**Ddx42 (ATP-dependent RNA helicase DDX42) in Mus musculus (entries 1 to 178 of 357)**

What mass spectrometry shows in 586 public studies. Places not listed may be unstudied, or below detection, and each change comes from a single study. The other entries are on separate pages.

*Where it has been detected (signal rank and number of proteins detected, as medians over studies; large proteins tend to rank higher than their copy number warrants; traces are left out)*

- induced regulatory T cells	rank 340 of 3800 (1 study)
- B16-F10 cells	rank 510 of 7400 (1 study)
- embryo head	rank 510 of 7400 (1 study)
- activated CD4+ T cells	rank 410 of 4600 (2 studies, 330 to 480)
- lymph node T cells	rank 570 of 7000 (1 study)
- KP-1 cells	rank 430 of 3600 (1 study)
- mini-oocytes	rank 570 of 6000 (1 study)
- hepatoma cells	rank 690 of 8600 (1 study)
- B16 cells	rank 560 of 5600 (1 study)
- CGR8 cells	rank 590 of 6000 (1 study)
- KPK cells	rank 460 of 3700 (1 study)
- Pfa1 cells	rank 510 of 4100 (1 study)
- spermatogonia	rank 620 of 5900 (2 studies, 570 to 680)
- ML-1 cells	rank 710 of 7000 (1 study)
- retinal progenitor cells	rank 610 of 4700 (1 study)
- gastruloids	rank 650 of 5000 (1 study)
- forebrain excitatory neurons	rank 620 of 4700 (1 study)
- pluripotent stem cells	rank 790 of 7000 (1 study)
- colon epithelium (Mus musculus with Citrobacter rodentium)	rank 800 of 6300 (1 study)
- anterior presomitic mesoderm	rank 880 of 7500 (1 study)
- blood progenitor cells	rank 920 of 8300 (1 study)
- posterior presomitic mesoderm	rank 900 of 7400 (1 study)
- lung fibroblasts	rank 890 of 7100 (1 study)
- LLC cells	rank 780 of 5500 (1 study)
- activated B cells	rank 940 of 7800 (2 studies, 820 to 1100)
- spinal cord stem cell cultures	rank 750 of 4900 (1 study)
- spleen B cells	rank 820 of 5900 (2 studies, 810 to 840)
- somites	rank 940 of 7500 (1 study)
- cytotoxic T cells	rank 880 of 6600 (5 studies, 720 to 900)
- dentate gyrus granule cell layer	rank 660 of 3700 (1 study)
- ovary	rank 910 of 6900 (2 studies, 850 to 960)
- E0771 cells	rank 850 of 6000 (1 study)
- cortical neurons (Mus musculus with West Nile virus)	rank 770 of 4800 (1 study)
- Ba/F3 cells	rank 780 of 4900 (3 studies, 680 to 960)
- inhibitory forebrain neurons	rank 680 of 3800 (1 study)
- neocortex	rank 800 of 5100 (1 study)
- NSC-34 cells	rank 910 of 6300 (1 study)
- MH22a cells	rank 910 of 6300 (1 study)
- Th17 cells	rank 780 of 4600 (2 studies, 650 to 910)
- preMegE bone marrow progenitors	rank 750 of 4200 (1 study)
- spermatocytes	rank 970 of 7000 (1 study)
- embryonic stem cells	rank 830 of 4900 (26 studies, middle half 710 to 990)
- head	rank 910 of 5800 (1 study)
- kidney medullary cells	rank 780 of 4200 (1 study)
- embryonic cerebral cortex	rank 950 of 6200 (2 studies, 600 to 1300)
- preCFU-E bone marrow progenitors	rank 810 of 4400 (1 study)
- T cells	rank 960 of 6100 (3 studies, 570 to 1000)
- neural progenitor cells	rank 840 of 4600 (2 studies, 780 to 900)
- leukemia stem cells	rank 960 of 6100 (2 studies, 880 to 1000)
- MutuDC cells	rank 990 of 6400 (1 study)
- intestinal crypts	rank 800 of 4100 (1 study)
- CD8+ T cells	rank 1000 of 6500 (15 studies, middle half 870 to 1500)
- immortalized macrophages	rank 920 of 4900 (1 study)
- cortical cultures	rank 680 of 2700 (2 studies, 530 to 820)
- naive CD4+ T cells	rank 770 of 3500 (4 studies, 550 to 1300)
- round spermatids	rank 1000 of 6100 (2 studies, 510 to 1500)
- hematopoietic stem cells	rank 930 of 4900 (2 studies, 730 to 1100)
- bone marrow pro/pre-B cells	rank 870 of 4200 (1 study)
- fibroblasts	rank 1100 of 6400 (2 studies, 930 to 1200)
- neuroblastoma tumor	rank 1200 of 8200 (2 studies, 1000 to 1400)
- Th2 cells	rank 1200 of 7200 (2 studies, 720 to 1600)
- T-cell blasts	rank 900 of 4100 (1 study)
- colon epithelial cells	rank 1100 of 5800 (4 studies, 720 to 2100)
- cortical cultures (Mus musculus with Human alphaherpesvirus 1)	rank 900 of 4100 (1 study)
- AML cells	rank 1100 of 5600 (1 study)
- Y1 cells	rank 820 of 3400 (1 study)
- dendritic cells	rank 340 of 560 (1 study)
- B cells	rank 1100 of 6000 (3 studies, 900 to 1300)
- neural retina	rank 1100 of 6200 (2 studies, 1100 to 1200)
- muscle satellite cells	rank 760 of 2700 (1 study)
- MEF cells	rank 1100 of 5100 (1 study)
- mIMCD-3 cells	rank 1100 of 5100 (2 studies, 560 to 1600)
- muscle stem cells	rank 1100 of 5900 (2 studies, 1100 to 1200)
- glomeruli	rank 1500 of 9700 (1 study)
- blastocyst	rank 1000 of 4400 (3 studies, 860 to 1300)
- N9 microglia	rank 1200 of 6300 (1 study)
- NIH-3T3 cells	rank 1100 of 4900 (7 studies, 940 to 1300)
- BMA3.1A7 cells	rank 1100 of 5500 (1 study)
- activated splenocytes	rank 1100 of 5000 (1 study)
- C2C12 myotubes	rank 1100 of 5400 (2 studies, 860 to 1400)
- liver endothelial cells	rank 990 of 4100 (1 study)
- bEnd.3 cells	rank 1100 of 5300 (2 studies, 990 to 1300)
- neural stem cells	rank 940 of 3600 (4 studies, 760 to 1100)
- lineage-negative bone marrow cells	rank 990 of 4000 (1 study)
- nucleus pulposus	rank 1000 of 4300 (1 study)
- CLU177 cells	rank 1000 of 4100 (1 study)
- embryonic fibroblasts	rank 1200 of 5900 (22 studies, middle half 1000 to 1700)
- LM3 cells	rank 1200 of 5800 (1 study)
- retina	rank 1100 of 4400 (13 studies, middle half 880 to 1300)
- CD4+ T cells	rank 1200 of 6100 (9 studies, middle half 1100 to 1400)
- naive CD8+ T cells	rank 1100 of 4700 (2 studies, 880 to 1300)
- Hoxb8 progenitor cells	rank 1100 of 4800 (1 study)
- Neuro-2a cells	rank 1300 of 6900 (3 studies, 680 to 1500)
- hippocampal CA pyramidal cell layer	rank 1000 of 3800 (1 study)
- skin fibroblasts	rank 1200 of 5400 (1 study)
- testis	rank 1200 of 5500 (8 studies, middle half 1100 to 1500)
- type II pneumocytes	rank 670 of 1600 (1 study)
- blood myeloid cells	rank 1300 of 6000 (1 study)
- podocytes	rank 1200 of 5500 (2 studies, 1100 to 1400)
- microglia	rank 1300 of 6000 (9 studies, middle half 1200 to 1400)
- thymus	rank 1500 of 7800 (3 studies, 1500 to 1600)
- natural killer cells	rank 1200 of 4600 (2 studies, 850 to 1500)
- primary myoblasts	rank 1300 of 5000 (2 studies, 1100 to 1500)
- embryo	rank 1300 of 5400 (2 studies, 840 to 1800)
- intestinal organoids	rank 1200 of 4600 (3 studies, 1100 to 1600)
- tenocytes	rank 1400 of 6200 (1 study)
- immortalized bone marrow-derived macrophages	rank 1200 of 4400 (5 studies, 1000 to 1600)
- mammary tumor cells	rank 970 of 2800 (2 studies, 660 to 1300)
- spinal cord neural stem cells	rank 1400 of 5400 (1 study)
- RAW264.7 cells	rank 1300 of 5100 (4 studies, 960 to 1600)
- blood basophils	rank 1100 of 3700 (1 study)
- cardiac outflow tract	rank 1500 of 6200 (1 study)
- liver sinusoidal endothelial cells	rank 1500 of 6500 (1 study)
- lung tumor	rank 1300 of 5000 (2 studies, 580 to 2100)
- spleen	rank 1500 of 6300 (12 studies, middle half 1300 to 1700)
- J774A.1 cells	rank 1500 of 5900 (1 study)
- marginal zone B cells	rank 1400 of 4900 (1 study)
- glomerular endothelial cells	rank 1300 of 4000 (1 study)
- splenic marginal zone B cells	rank 1400 of 4900 (1 study)
- bone marrow-derived macrophages	rank 1500 of 5600 (10 studies, middle half 1300 to 1800)
- bone marrow monocytes	rank 1300 of 4100 (1 study)
- BV-2 cells	rank 1600 of 6100 (4 studies, 710 to 2200)
- iKras PDAC cells	rank 1400 of 5100 (1 study)
- small intestine	rank 1600 of 6000 (2 studies, 1500 to 1700)
- MPC3 cells	rank 1000 of 2500 (1 study)
- cortical neurons	rank 1600 of 5800 (6 studies, 670 to 2500)
- pre-B cells	rank 1100 of 3000 (2 studies, 730 to 1600)
- peritoneal mast cells	rank 1500 of 4700 (1 study)
- pancreatic islets	rank 1800 of 7200 (4 studies, 1600 to 2000)
- preosteoclasts	rank 1600 of 5600 (1 study)
- AML12 cells	rank 1400 of 4100 (3 studies, 750 to 1500)
- bone marrow	rank 1900 of 7600 (2 studies, 1500 to 2300)
- NCU10K cells	rank 1300 of 3600 (1 study)
- kidney glomerulus	rank 2000 of 8800 (1 study)
- spinal cord macrophages	rank 2000 of 8400 (1 study)
- Hoxb8-FL cells	rank 1100 of 2600 (1 study)
- bone marrow inflammatory monocytes	rank 1800 of 6700 (1 study)
- dorsal root ganglion macrophages	rank 950 of 1900 (1 study)
- thalamus	rank 2100 of 8800 (1 study)
- mesangial cells	rank 1300 of 3500 (1 study)
- cortical astrocytes	rank 1800 of 6500 (1 study)
- LSK hematopoietic stem and progenitor cells	rank 870 of 1500 (1 study)
- tail tendon	rank 1100 of 2300 (1 study)
- small cell lung cancer cells	rank 1800 of 5700 (1 study)
- forebrain	rank 2000 of 7600 (1 study)
- pancreatic cancer organoids	rank 1700 of 5100 (1 study)
- C2C12 cells	rank 1800 of 6100 (2 studies, 1500 to 2100)
- bone marrow neutrophils	rank 1500 of 4000 (3 studies, 1200 to 2100)
- splenic CD4+ T cells	rank 960 of 1700 (1 study)
- spleen T cells	rank 1400 of 3300 (1 study)
- lung neutrophils	rank 1500 of 4000 (2 studies, 1400 to 1600)
- lung tumor-derived cells	rank 1000 of 1800 (1 study)
- cardiac endothelial cells	rank 1100 of 2100 (1 study)
- mast cells	rank 1900 of 6600 (1 study)
- Pfa1 embryonic fibroblasts	rank 1000 of 1900 (1 study)
- IMG microglial cells	rank 2100 of 7700 (2 studies, 1600 to 2500)
- cerebellum	rank 1800 of 5700 (8 studies, middle half 1400 to 2100)
- prefrontal cortex	rank 1800 of 5600 (4 studies, 1500 to 2300)
- hepatocytes	rank 2000 of 7100 (2 studies, 2000 to 2100)
- cortical GFP-negative cells	rank 1500 of 3900 (2 studies, 890 to 2200)
- cancer-associated fibroblasts	rank 1800 of 5500 (1 study)
- peritoneal exudate cells	rank 1700 of 4700 (1 study)
- γδT17 cells	rank 1900 of 6100 (1 study)
- calvaria	rank 1700 of 4600 (1 study)
- glomerulus	rank 1800 of 5100 (4 studies, 1700 to 2100)
- pancreatic epithelial cells	rank 1800 of 5400 (1 study)
- alveolar type 2 cells	rank 1500 of 3700 (1 study)
- jejunum	rank 1900 of 5400 (3 studies, 1600 to 3500)
- activated T cells	rank 1200 of 2300 (1 study)
- lung	rank 2000 of 6000 (16 studies, middle half 1900 to 2400)
- primary neurons	rank 2500 of 9200 (1 study)
- olfactory bulb	rank 1600 of 3600 (3 studies, 1400 to 2200)
- paw skin	rank 2200 of 6900 (2 studies, 1800 to 2500)
- brain endothelial cells	rank 1900 of 5500 (3 studies, 1900 to 2500)
- femur	rank 2100 of 6200 (1 study)
- full-grown oocytes	rank 1500 of 3200 (2 studies)
- fetal liver HSPCs	rank 1600 of 3800 (1 study)
- dentate gyrus	rank 1600 of 3800 (2 studies, 1500 to 1700)